## Succinate dehydrogenase [ubiquinone] flavoprotein subunit, mitochondrial (tca-12) in Neurospora crassa [A7UWT5]

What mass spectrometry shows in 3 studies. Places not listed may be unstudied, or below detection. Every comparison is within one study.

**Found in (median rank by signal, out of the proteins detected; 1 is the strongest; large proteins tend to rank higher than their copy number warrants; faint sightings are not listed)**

• conidia  rank 28 of 3600 (1 study)
• mycelium  rank 78 of 3600 (1 study)
• cultured cells  rank 120 of 3200 (2 studies, 95 to 140)